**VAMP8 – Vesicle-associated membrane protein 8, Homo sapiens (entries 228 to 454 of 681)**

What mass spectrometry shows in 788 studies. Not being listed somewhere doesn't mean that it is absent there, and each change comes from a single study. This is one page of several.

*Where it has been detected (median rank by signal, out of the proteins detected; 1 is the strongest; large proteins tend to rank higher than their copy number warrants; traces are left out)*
• regulatory T cells | no. 1300 of 3100 (1 study)
• SW48 cells | no. 1400 of 3400 (1 study)
• JSQ-3 cells | no. 1400 of 3300 (1 study)
• N/TERT keratinocytes | no. 1700 of 4700 (1 study)
• LS174T cells | no. 1700 of 4700 (2 studies, 1200 to 2100)
• SW620 cells | no. 2000 of 6500 (5 studies, 1300 to 3300)
• semen | no. 1000 of 1800 (1 study)
• urothelial cells | no. 2100 of 7500 (1 study)
• pancreatic neuroendocrine neoplasm | no. 2000 of 7000 (1 study)
• MCF-7 cells | no. 1700 of 4600 (30 studies, middle half 1200 to 2000)
• BxPC-3 cells | no. 1200 of 2400 (1 study)
• urothelial cells (Homo sapiens with BK polyomavirus) | no. 2100 of 7500 (1 study)
• gastric cancer cell lines | no. 2100 of 7500 (1 study)
• temporal artery | no. 1600 of 4200 (1 study)
• MM.1S cells | no. 1900 of 5600 (8 studies, middle half 1600 to 2100)
• LM3 cells | no. 1800 of 5300 (1 study)
• OE33 cells | no. 1700 of 4600 (2 studies, 1300 to 2100)
• MCF10A cells | no. 1800 of 4900 (8 studies, middle half 900 to 2300)
• surgical drain fluid | no. 1000 of 1700 (1 study)
• stratum corneum | no. 1500 of 3500 (1 study)
• prostate cancer cells | no. 2300 of 8400 (2 studies, 1800 to 2800)
• Ishikawa cells | no. 2100 of 6800 (1 study)
• VL-17A cells | no. 2000 of 6100 (1 study)
• T-REx-293 cells | no. 2200 of 7100 (2 studies, 1900 to 2500)
• K562 cells | no. 2000 of 5900 (20 studies, middle half 1400 to 2800)
• MDA-MB-468 cells | no. 1900 of 5400 (4 studies, 1200 to 3300)
• CD4+CCR6+ T cells | no. 1800 of 5000 (1 study)
• KM12C cells | no. 2100 of 6800 (1 study)
• SiHa cells (Homo sapiens with Human papillomavirus type 16) | no. 1600 of 3900 (1 study)
• CD3+ T cells | no. 1500 of 3100 (1 study)
• colon | no. 1700 of 4300 (8 studies, middle half 800 to 2000)
• DLD-1 cells | no. 2000 of 5600 (6 studies, 1500 to 3900)
• C1R cells | no. 1200 of 2200 (1 study)
• HBEC3-KT cells | no. 1800 of 4600 (1 study)
• placenta | no. 1300 of 2500 (1 study)
• HepG2 cells | no. 2100 of 6000 (18 studies, middle half 1400 to 2900)
• conventional CD4+ T cells | no. 1400 of 3000 (1 study)
• Flp-In T-REx 293 cells | no. 2400 of 8300 (1 study)
• myotubes | no. 1900 of 4800 (1 study)
• hematopoietic stem cells | no. 1600 of 3500 (1 study)
• thyroid gland | no. 1700 of 4100 (2 studies, 1600 to 1800)
• OE19 cells | no. 1500 of 3200 (1 study)
• OKF6/TERT1 cells | no. 1700 of 4100 (1 study)
• pancreatic duct-like organoids | no. 1900 of 5200 (2 studies, 1400 to 2400)
• bile duct | no. 1800 of 4600 (1 study)
• NCI-H660 cells | no. 2600 of 9500 (1 study)
• colorectal cancer organoids | no. 2100 of 6200 (3 studies, 910 to 2600)
• urothelial tumor cells | no. 1700 of 3700 (1 study)
• QH cells | no. 1600 of 3500 (1 study)
• kidney organoids | no. 1800 of 4200 (1 study)
• pancreas | no. 1600 of 3600 (6 studies, 900 to 2200)
• colorectal tumor | no. 1700 of 4000 (3 studies, 1500 to 2400)
• Huh7 xenograft tumor (Homo sapiens with Mus musculus) | no. 1800 of 4400 (1 study)
• 22Rv1 cells | no. 2000 of 5200 (7 studies, 350 to 3100)
• cardiac endothelial cells | no. 2500 of 8400 (1 study)
• PEER cells | no. 1600 of 3400 (1 study)
• RPTEC/TERT1 cells | no. 1800 of 4000 (1 study)
• thrombus | no. 1300 of 2300 (1 study)
• olfactory mucosa | no. 1600 of 3300 (1 study)
• OVSAHO cells | no. 2000 of 5000 (1 study)
• HEK293 cells | no. 2300 of 6700 (30 studies, middle half 2000 to 3400)
• OCI cells | no. 1500 of 2900 (1 study)
• monocyte-derived mature dendritic cells (Homo sapiens with Human alphaherpesvirus 2) | no. 1700 of 3900 (1 study)
• ChiPS4 cells | no. 1700 of 3900 (1 study)
• HSC-6 cells | no. 1600 of 3200 (1 study)
• breast cell lines | no. 1400 of 2300 (1 study)
• monocyte-derived mature dendritic cells | no. 1800 of 3900 (1 study)
• Expi293F cells | no. 1600 of 3400 (1 study)
• PNT1A cells | no. 2100 of 5300 (1 study)
• colorectal adenoma | no. 2100 of 5200 (2 studies, 1500 to 2600)
• Capan-2 cells | no. 1400 of 2400 (3 studies, 1200 to 1500)
• MDA-MB-415 cells | no. 1800 of 4000 (1 study)
• LOUCY cells | no. 1700 of 3600 (1 study)
• HEK293 Flp-In cells | no. 2600 of 8400 (1 study)
• NIH:OVCAR-3 cells | no. 2000 of 4900 (1 study)
• SCC-25 cells | no. 1600 of 3300 (1 study)
• aortic valve | no. 1800 of 3800 (1 study)
• kidney | no. 1600 of 3200 (5 studies, 790 to 2000)
• oral squamous cell carcinoma | no. 2000 of 4600 (1 study)
• mature monocyte-derived dendritic cells (Homo sapiens with human herpesvirus 2) | no. 1800 of 3800 (1 study)
• sonicate fluid | no. 1500 of 2700 (1 study)
• SK-MEL-28 cells | no. 3100 of 11000 (1 study)
• blood outgrowth endothelial cells | no. 2700 of 8300 (1 study)
• fibroblastic foci | no. 1500 of 2700 (1 study)
• iPSC-derived myoblasts | no. 2200 of 5700 (1 study)
• thymus | no. 1600 of 3100 (1 study)
• kidney cortex | no. 2000 of 4600 (2 studies, 1500 to 2600)
• bone marrow plasma cells | no. 2100 of 4900 (2 studies, 950 to 3200)
• hepatocyte spheroids | no. 1700 of 3200 (3 studies, 1500 to 2200)
• SK-HEP-1 cells | no. 1800 of 3600 (1 study)
• carotid atherosclerotic plaque | no. 2000 of 4400 (1 study)
• cultured cancer cells | no. 2700 of 8300 (1 study)
• endometrium | no. 1900 of 4000 (1 study)
• Caco-2 cells | no. 2100 of 4900 (6 studies, 1400 to 2800)
• induced pluripotent stem cells | no. 2700 of 7800 (13 studies, middle half 2200 to 3300)
• melanoma | no. 2600 of 7300 (3 studies, 1700 to 4800)
• SU.86.86 cells | no. 2700 of 7900 (1 study)
• A-498 cells | no. 2200 of 5300 (2 studies, 1700 to 2800)
• urothelial tumoroids | no. 1900 of 3800 (1 study)
• T2 cells | no. 2100 of 4700 (1 study)
• MCF7 and T47D cells | no. 2600 of 7400 (1 study)
• monocyte-derived mature dendritic cells (Homo sapiens with Human alphaherpesvirus 1) | no. 1900 of 3900 (1 study)
• pancreatic islets | no. 2200 of 5200 (2 studies, 2000 to 2400)
• uterine fluid | no. 1500 of 2400 (1 study)
• UPMD2 cells | no. 1700 of 3200 (1 study)
• dental plaque (microbial community with Homo sapiens) | no. 1500 of 2500 (1 study)
• LNCaP cells | no. 2500 of 6300 (5 studies, 1300 to 3500)
• jejunal enterocytes | no. 2500 of 6200 (1 study)
• LNCaP AI cells | no. 2600 of 6700 (1 study)
• umbilical vein endothelial cells | no. 2400 of 5900 (3 studies, 2400 to 4200)
• SK-OV-3 cells | no. 2200 of 4800 (3 studies, 1800 to 2500)
• CCRF-CEM cells | no. 1900 of 3600 (1 study)
• NCI-H1650 cells | no. 1800 of 3300 (1 study)
• lymphoblastoid cells | no. 1900 of 3600 (2 studies, 1800 to 2000)
• Huh7 cells (Homo sapiens with Severe acute respiratory syndrome coronavirus 2) | no. 2400 of 5900 (2 studies, 1900 to 3000)
• OECM-1 cells | no. 2600 of 6700 (1 study)
• Calu-3 cells | no. 2700 of 7400 (2 studies, 2700 to 2800)
• B cells | no. 2100 of 4400 (2 studies, 820 to 3500)
• Huh1 cells | no. 2500 of 5900 (2 studies, 2300 to 2700)
• ovarian carcinoma | no. 2100 of 4400 (1 study)
• RCC4 cells | no. 2600 of 6300 (1 study)
• iPSC-derived midbrain progenitor cells | no. 2700 of 6700 (1 study)
• KMS-34 cells | no. 2200 of 4700 (1 study)
• visceral adipose tissue | no. 1600 of 2500 (1 study)
• LP-1 cells | no. 3000 of 8100 (1 study)
• liver endothelial cells | no. 3000 of 8400 (1 study)
• AsPC-1 cells | no. 2100 of 4000 (3 studies, 990 to 3600)
• Hep3B2.1-7 cells | no. 2700 of 6600 (1 study)
• SUM159PT cells | no. 2500 of 5500 (3 studies, 1800 to 5000)
• low-grade serous ovarian carcinoma cell lines | no. 2500 of 5500 (1 study)
• HepAD38 cells | no. 2200 of 4400 (1 study)
• SNU-387 cells | no. 2700 of 6300 (2 studies, 2200 to 3200)
• proximal tubular epithelial cells | no. 2700 of 6400 (1 study)
• hepatocytes | no. 2400 of 5100 (3 studies, 2400 to 2700)
• lung endothelial cells | no. 3200 of 8500 (1 study)
• HCT116 cells | no. 2700 of 6300 (19 studies, middle half 2200 to 3400)
• AML blasts | no. 2600 of 5800 (2 studies, 880 to 4400)
• SW1463 cells | no. 3200 of 8600 (1 study)
• KYSE-270 cells | no. 3100 of 8300 (1 study)
• tumor | no. 2700 of 6200 (1 study)
• SNU-423 cells | no. 2800 of 6600 (1 study)
• SNU-C5 cells (Homo sapiens with Escherichia coli) | no. 3300 of 9100 (1 study)
• memory T cells | no. 2600 of 5500 (1 study)
• MOLT-16 cells | no. 2000 of 3400 (1 study)
• bronchoalveolar lavage fluid | no. 2400 of 4600 (1 study)
• embryoid bodies | no. 3000 of 7200 (1 study)
• brain endothelial cells | no. 3300 of 8500 (1 study)
• T24 cells | no. 2700 of 5700 (3 studies, 1400 to 3400)
• naive T cells | no. 2600 of 5400 (1 study)
• adrenal gland | no. 2900 of 6300 (1 study)
• ileum | no. 2100 of 3500 (1 study)
• iPSC-derived cardiomyocyte differentiation culture | no. 2400 of 4400 (1 study)
• colon submucosa/wall | no. 2000 of 3000 (1 study)
• skull bone marrow | no. 2400 of 4300 (1 study)
• aortic endothelial cells | no. 3400 of 8600 (1 study)
• kidney tubular epithelial cells | no. 3500 of 9200 (1 study)
• TT cells | no. 3300 of 8100 (1 study)
• SNU-C5 cells | no. 3300 of 8000 (1 study)
• liver | no. 2600 of 4900 (11 studies, middle half 2200 to 2900)
• KURAMOCHI cells | no. 2600 of 5100 (1 study)
• HUVEC | no. 3200 of 7500 (4 studies, 2400 to 3900)
• enteroids | no. 3000 of 6300 (1 study)
• liver sinusoidal endothelial cells | no. 3100 of 6800 (1 study)
• liver spheroids | no. 2900 of 5900 (1 study)
• H226 cells | no. 2100 of 3100 (1 study)
• Calu-3 cells (Homo sapiens with Severe acute respiratory syndrome coronavirus 2) | no. 3300 of 7400 (3 studies, 3000 to 3300)
• TEX cells | no. 3100 of 6800 (1 study)
• iPSC-derived cardiac cells | no. 3200 of 6800 (1 study)
• HEK293T cells (Homo sapiens with Severe acute respiratory syndrome coronavirus 2) | no. 2800 of 5200 (1 study)
• renal proximal tubular epithelial cells | no. 3300 of 7500 (1 study)
• exocrine pancreas parenchyma | no. 3000 of 5900 (1 study)
• KBM-7 cells | no. 3400 of 7500 (1 study)
• HEK293T cells | no. 3100 of 6300 (16 studies, middle half 2600 to 3800)
• jejunal enteroids | no. 3200 of 6700 (1 study)
• cancer cell lines | no. 3200 of 6600 (1 study)
• breast | no. 3200 of 6600 (2 studies, 2700 to 3800)
• endothelial colony forming cells | no. 3600 of 8300 (1 study)
• NCI-H1568 cells | no. 3400 of 7200 (1 study)
• IGROV1 cells | no. 2900 of 5200 (1 study)
• H9 embryonic stem cells | no. 2700 of 4600 (1 study)
• NT2-D1 cells | no. 2900 of 5000 (1 study)
• KM12SM cells | no. 3300 of 6700 (1 study)
• embryonic stem cells | no. 3700 of 8100 (4 studies, 1600 to 6200)
• U2OS cells | no. 3400 of 7100 (2 studies, 2300 to 4600)
• OVCAR-8 cells | no. 3200 of 6000 (1 study)
• craniopharyngioma | no. 2500 of 3600 (1 study)
• KM12 cells | no. 3400 of 6700 (1 study)
• Caco-2 cells (Homo sapiens with Severe acute respiratory syndrome coronavirus 2) | no. 2900 of 5100 (4 studies, 2600 to 3100)
• A549 cells (Homo sapiens with Influenza A virus) | no. 3800 of 8600 (3 studies, 3500 to 3800)
• intestinal epithelial cell monolayers | no. 3000 of 5500 (1 study)
• renal proximal tubular epithelial cells (Homo sapiens with BK polyomavirus) | no. 3600 of 7500 (1 study)
• skin tumor | no. 3300 of 6500 (1 study)
• mature monocyte-derived dendritic cells (Homo sapiens with human herpesvirus 1) | no. 2500 of 3800 (1 study)
• KM12L4a cells | no. 3100 of 5600 (1 study)
• DU145 cells | no. 3300 of 6200 (2 studies, 2500 to 4100)
• BT-474 cells | no. 3300 of 6100 (3 studies, 1500 to 3300)
• mature monocyte-derived dendritic cells | no. 2600 of 3800 (1 study)
• A549 cells | no. 3600 of 7400 (12 studies, middle half 3300 to 4200)
• THP-1 macrophages (Homo sapiens with Vaccinia virus) | no. 3600 of 7200 (1 study)
• glioblastoma | no. 3900 of 8300 (2 studies, 3400 to 4400)
• primary hepatocytes | no. 3200 of 5400 (2 studies, 2900 to 3600)
• HK-2 cells (Homo sapiens with Severe acute respiratory syndrome coronavirus 2) | no. 2900 of 4300 (1 study)
• lymphoma cell lines | no. 4300 of 9100 (1 study)
• HaCaT cells (Homo sapiens with Human alphaherpesvirus 1) | no. 3700 of 6600 (1 study)
• pluripotent stem cells | no. 3400 of 5600 (1 study)
• cervical squamous cell carcinoma cells | no. 3600 of 6300 (1 study)
• coronary artery endothelial cells | no. 3200 of 4800 (1 study)
• A549 cells (Homo sapiens with Severe acute respiratory syndrome coronavirus 2) | no. 3100 of 4500 (1 study)
• A549-ACE2 cells | no. 3600 of 6000 (2 studies, 3400 to 3700)
• A549 cells (Homo sapiens with Human adenovirus C serotype 5) | no. 3500 of 5600 (1 study)
• Merkel cell carcinoma xenograft tumor (Homo sapiens with Mus musculus) | no. 4800 of 11000 (1 study)
• luminal progenitor cells | no. 3600 of 5800 (1 study)
• A549-ACE2 cells (Homo sapiens with Severe acute respiratory syndrome coronavirus 2) | no. 3600 of 6000 (2 studies, 3400 to 3800)
• SK-N-BE(2) cells | no. 4100 of 7600 (1 study)
• hepatic stellate cells | no. 3800 of 6400 (1 study)
• MIA PaCa-2 cells | no. 4000 of 6800 (3 studies, 3700 to 4100)
• kidney tubulointerstitium | no. 4000 of 6800 (1 study)
• bladder cancer cell lines | no. 3400 of 4900 (1 study)
• A549-ACE2 cells (Homo sapiens with Severe acute respiratory syndrome-related coronavirus) | no. 3700 of 5700 (1 study)
• stem cell-derived cerebral organoids | no. 3600 of 5600 (1 study)
• jejunal mucosa | no. 3900 of 6400 (1 study)
• A375 cells | no. 3800 of 6100 (5 studies, 2900 to 5000)
• HCCLM3 cells | no. 3800 of 5800 (1 study)
• metastatic pancreatic ductal adenocarcinoma tumor | no. 4100 of 7000 (1 study)
• thoracic aorta | no. 4100 of 6800 (1 study)
• giant cell tumor of bone cells | no. 4200 of 7000 (1 study)
• A549-hACE2 cells | no. 4100 of 6700 (1 study)